Arabidopsis thaliana AZI1 (pEARLI1-like lipid transfer protein 1)

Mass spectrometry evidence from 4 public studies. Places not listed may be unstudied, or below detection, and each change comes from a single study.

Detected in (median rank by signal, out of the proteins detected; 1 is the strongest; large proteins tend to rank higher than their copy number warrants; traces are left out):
- whole plant — rank 3100 of 5600 (2 studies, 1600 to 4500)

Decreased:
- lon1-1 mutant vs wild type Col-0 — 8-day-old dark-grown seedlings of Arabidopsis thaliana — 1.8x (n=3)
- carbon starvation vs control with carbon — Arabidopsis thaliana Col-0 plants — 2.6x (n=4)
- nitrogen starvation vs control with nitrogen — Arabidopsis thaliana Col-0 plants — 3.5x (n=4)
- nitrogen starvation vs control with nitrogen, in atg5 knockout — Arabidopsis thaliana plants — 3.9x (n=4)
- carbon starvation vs control with carbon, in atg7 knockout — Arabidopsis thaliana plants — 1.8x (n=4); this study has 2 more such comparisons

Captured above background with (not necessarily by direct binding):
- histone H2B-TurboID pull-down vs nuclear TurboID-YFP control — biotin-labelled streptavidin pull-downs from transgenic Arabidopsis thaliana seedlings expressing nuclear TurboID-YFP — 4.6x (n=3)